**Gallus gallus TBCB – CAP-Gly domain-containing protein**

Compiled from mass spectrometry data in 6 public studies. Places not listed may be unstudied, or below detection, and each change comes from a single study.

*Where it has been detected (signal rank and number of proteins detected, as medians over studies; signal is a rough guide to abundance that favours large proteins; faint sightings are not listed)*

- brain  rank 1300 of 6300 (1 study)
- midbrain  rank 1300 of 5800 (1 study)
- chondrogenic micromass culture  rank 1600 of 5900 (1 study)
- bursa of Fabricius (Gallus gallus with Reticuloendotheliosis virus)  rank 2100 of 5600 (1 study)
- DT40 cells  rank 2300 of 4100 (1 study)
- liver  rank 2800 of 5300 (1 study)

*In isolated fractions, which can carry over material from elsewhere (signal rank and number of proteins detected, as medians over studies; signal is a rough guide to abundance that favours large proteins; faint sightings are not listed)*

- DT40 cells, chromatin  rank 840 of 4200 (1 study)

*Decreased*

- day 6 vs day 1 of chondrogenic culture — chondrogenic micromass cultures from chicken embryonic limb bud chondroprogenitor cells — 1.6× (n=3)